Rattus norvegicus Gda Guanine deaminase

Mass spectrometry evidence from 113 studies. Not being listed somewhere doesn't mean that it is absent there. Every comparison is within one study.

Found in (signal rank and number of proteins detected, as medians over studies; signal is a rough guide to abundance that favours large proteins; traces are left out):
- lung; #66 of 5100 (3 studies, 50 to 130)
- medial amygdala; #75 of 4500 (1 study)
- lateral septum; #69 of 3800 (1 study)
- frontal cortex; #130 of 5800 (2 studies, 63 to 190)
- hippocampus; #110 of 4000 (11 studies, middle half 100 to 210)
- medial prefrontal cortex; #150 of 4500 (1 study)
- NR8383 macrophages; #87 of 1300 (1 study)
- bone marrow mesenchymal stromal cells; #220 of 7300 (1 study)
- blood; #98 of 1400 (1 study)
- neocortex; #160 of 3300 (1 study)
- nucleus accumbens; #210 of 5900 (2 studies, 100 to 320)
- NR8383 cells; #180 of 3700 (2 studies, 95 to 270)
- right atrium; #230 of 5700 (1 study)
- left atrium; #230 of 5600 (1 study)
- visual cortex; #140 of 1900 (1 study)
- colon; #140 of 1800 (1 study)
- cardiomyocyte-neuron co-culture; #200 of 2500 (1 study)
- skin; #130 of 780 (1 study)
- bronchoalveolar lavage fluid; #100 of 470 (1 study)
- cerebrospinal fluid; #150 of 990 (1 study)
- trigeminal ganglion; #400 of 4800 (1 study)
- right ventricle; #330 of 3200 (2 studies, 300 to 360)
- left ventricle; #440 of 5400 (1 study)
- cochlea; #290 of 2000 (1 study)
- brain; #350 of 2800 (7 studies, 88 to 450)
- C6 cells; #240 of 1300 (1 study)
- cerebral cortex; #460 of 3900 (1 study)
- testis; #430 of 3000 (4 studies, 340 to 770)
- liver; #460 of 3300 (13 studies, middle half 360 to 560)
- spleen; #450 of 2600 (1 study)
- heart left ventricle; #510 of 3300 (5 studies, 300 to 930)
- skeletal muscle; #510 of 2600 (2 studies, 480 to 540)
- heart primordium; #850 of 7200 (1 study)
- primitive heart tube; #890 of 7100 (1 study)
- cortical neurons; #640 of 3300 (2 studies, 480 to 790)
- astrocytes; #520 of 2200 (2 studies, 22 to 1000)
- heart; #510 of 2100 (12 studies, middle half 420 to 590)
- neurointermediate lobe of pituitary; #1100 of 7400 (2 studies, 950 to 1200)
- biotube graft; #520 of 1600 (1 study)
- intestinal fluid; #290 of 480 (1 study)
- liver microtissues; #410 of 880 (1 study)
- oligodendrocyte precursor cells; #850 of 3400 (1 study)
- spinal cord; #1100 of 5500 (4 studies, 560 to 1700)
- atrial cardiomyocytes; #1000 of 4400 (1 study)
- kidney; #980 of 4000 (6 studies, 880 to 1300)
- thymus; #960 of 3800 (1 study)
- plantaris muscle; #520 of 1100 (1 study)
- periodontal ligament; #390 of 600 (1 study)
- spermatocytes; #1100 of 4300 (1 study)
- heart ventricle; #800 of 2100 (1 study)
- muscle; #650 of 1400 (1 study)
- submandibular gland; #1200 of 4700 (1 study)
- prostate; #1200 of 3900 (1 study)
- spermatids; #1300 of 4200 (1 study)
- primary hepatocytes; #940 of 2200 (1 study)
- glomerulus; #1800 of 6200 (1 study)
- Sertoli cells; #1500 of 4400 (1 study)
- cardiomyocytes; #1500 of 4000 (3 studies, 1000 to 1700)
- cardiac fibroblasts; #1600 of 2800 (1 study)
- kidney tubules; #2400 of 5900 (1 study)
- ovary; #1600 of 2400 (1 study)
- cerebellum molecular layer; #3300 of 5100 (1 study)
- INS-1E cells; #3700 of 6300 (2 studies, 1600 to 5800)

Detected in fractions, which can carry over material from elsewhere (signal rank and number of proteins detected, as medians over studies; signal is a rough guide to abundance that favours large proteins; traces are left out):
- frontal cortex, synaptosomes; #100 of 6700 (1 study)
- hippocampus, synaptoneurosomes; #130 of 3800 (1 study)
- cultured neurons, membranes; #100 of 2300 (1 study)
- prefrontal cortex, cytosol; #78 of 1200 (2 studies, 77 to 78)
- prefrontal cortex, non-synaptic mitochondria; #75 of 960 (1 study)
- prefrontal cortex, synaptosol; #72 of 850 (1 study)
- prefrontal cortex, synaptosomes; #150 of 1800 (1 study)
- hippocampus, synaptosomes; #170 of 2100 (1 study)
- NR8383 macrophages, culture medium; #88 of 540 (1 study)
- NR8383 cells, culture medium; #81 of 450 (1 study)
- striatum, membranes; #280 of 2400 (1 study)
- juxtamedullary renal cortex, depleted of abundant proteins; #370 of 1500 (1 study)
- outer renal cortex, depleted of abundant proteins; #390 of 1500 (1 study)
- right ventricle, mitochondria; #640 of 2500 (1 study)
- liver, microsomes; #1400 of 5400 (1 study)

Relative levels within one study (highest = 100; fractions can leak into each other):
- lung 100, brain 68, liver 25, heart 25, down to kidney 7
- lung 100, skeletal muscle 24, testis 16, kidney 9
- lung 100, skeletal muscle 17, testis 15, kidney 6
- microvascular fragment spheroids 100, tumor cell spheroids 50, angiotumoroids 36
- fractions of INS-1E cells: cytoplasm 100, whole 40

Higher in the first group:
- heart tissue of rats; myocardial infarction vs sham operation, 15 days after operation: 2.5x (n=3)
- heart tissue of rats; 15 days vs day of myocardial infarction, untreated: 2.5x (n=3)
- neonatal rat ventricular myocytes in culture; Tbx18 transduction vs GFP transduction: 2x (n=5)

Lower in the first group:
- angiotumoroids of primary rat breast tumor cells co-cultured with adipose-derived microvascular fragments in low-attachment culture vs spheroids of rat adipose-derived microvascular fragments grown in low-attachment culture; angiotumoroid (tumor cells plus microvascular fragments) vs microvascular fragment spheroid: 2.6x (n=4)
- colonic epithelial cells isolated from male Wistar Munich rats; bile acid diet (1% w/w, 10 days) vs control diet: 1.6x (n=5)

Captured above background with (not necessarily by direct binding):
- anti-AKAP2 immunoprecipitations from primary rat cardiac fibroblasts; AKAP2 immunoprecipitation vs control IgG: 6.8x (n=3)

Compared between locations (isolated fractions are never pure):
- Rattus norvegicus brain; synaptic vesicle fraction vs synaptosome fraction: 16x lower (n=3)
- Rattus norvegicus; C6 glioma cells vs astrocytes: 62x lower (n=11)
- Rattus norvegicus; cardiac fibroblasts vs cardiomyocytes: 2.3x lower (n=3)
- femoral bone tissue of rats; defect callus with scaffold vs contralateral bone, diabetic rats, 21 days: 1.6x lower (n=4)
- Rattus norvegicus INS-1E cells; cytoplasm vs total lysate: 2x higher (n=3)
- Rattus norvegicus; kidney vs lung: 14x lower (n=8, technical repeats)
- Rattus norvegicus; kidney vs liver: 2.1x lower (n=3)
- heart tissue of rats; left atrium vs left ventricle: 1.7x higher (n=3)
- Rattus norvegicus; liver vs brain: 2.9x lower (n=8, technical repeats)
- Rattus norvegicus; lung vs kidney: 9.9x higher (n=4)
- Rattus norvegicus; skeletal muscle vs liver, both fresh frozen: 1.9x lower (n=4)
- Rattus norvegicus; leg muscle vs kidney: 2.8x higher (n=4)
- Rattus norvegicus; testis vs kidney: 1.8x higher (n=4)